**mscL (Large-conductance mechanosensitive channel), Zymomonas mobilis [Q5NNP2]**

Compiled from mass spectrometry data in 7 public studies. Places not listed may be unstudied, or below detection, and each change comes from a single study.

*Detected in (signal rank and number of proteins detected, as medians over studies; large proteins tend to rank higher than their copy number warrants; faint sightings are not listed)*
• cultured cells	#540 of 1500 (7 studies, 420 to 860)

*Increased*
• cell pellets of Zymomonas mobilis ZM4 expressing Caulobacter crescentus glycosyl hydrolase GH3; sucrose-adapted growth vs glucose growth: 1.5-fold (n=3)
• Zymomonas mobilis ZM4 cells grown in rich medium with glucose; aerobic vs anaerobic growth, rich medium, stationary phase: 1.7-fold (n=3)

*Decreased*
• Zymomonas mobilis ZM4 cultures grown anaerobically; 25% hydrolysate vs minimal medium: 2-fold (n=3)
• Zymomonas mobilis ZM4 cultures grown anaerobically; 50% hydrolysate vs minimal medium: 3-fold (n=3)
• Zymomonas mobilis ZM4 cultures grown anaerobically; 100% hydrolysate vs minimal medium: 6.6-fold (n=3)
• Zymomonas mobilis ZM4 cultures grown anaerobically; 0.15 M isobutanol vs untreated minimal medium: 1.6-fold (n=4)